Title: Drosophila melanogaster LD44824p (vlc)

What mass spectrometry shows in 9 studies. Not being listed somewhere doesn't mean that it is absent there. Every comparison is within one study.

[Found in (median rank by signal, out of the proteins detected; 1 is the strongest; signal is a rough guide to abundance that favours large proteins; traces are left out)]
  whole body  no. 1200 of 4900 (2 studies, 500 to 2000)
  testis  no. 1800 of 5700 (1 study)
  S2R+ cells  no. 1800 of 4200 (1 study)
  prepupa  no. 2700 of 6900 (1 study)
  larva  no. 2800 of 5100 (2 studies, 2200 to 3400)
  head  no. 3400 of 5800 (2 studies, 3200 to 3700)

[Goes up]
  dissected guts of adult male Drosophila melanogaster; P. entomophila infection (16 h) vs uninfected: 1.7× (n=5)

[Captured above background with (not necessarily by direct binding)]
  streptavidin pull-downs of biotinylated proteins from Drosophila S2 cells; dSTING-MiniTurbo pull-down vs EGFP control: 4.5× (n=6)